Apicomplexan specific coiled coil protein (PF3D7_0513100) in Plasmodium falciparum

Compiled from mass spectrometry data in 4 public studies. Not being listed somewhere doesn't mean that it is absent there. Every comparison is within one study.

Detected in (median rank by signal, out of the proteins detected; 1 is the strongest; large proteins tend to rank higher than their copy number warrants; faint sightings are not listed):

cultured cells (Plasmodium falciparum with Homo sapiens) | #600 of 2500 (1 study)
gametocytes | #1700 of 4300 (1 study)
cultured cells | #2300 of 3900 (2 studies, 1900 to 2800)
asexual blood stage (Plasmodium falciparum with Homo sapiens) | #3600 of 5900 (1 study)

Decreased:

GD1 knockout vs wild type, day 3, in Plasmodium falciparum gametocytes in cultured human red blood cells: 1.6× (n=5)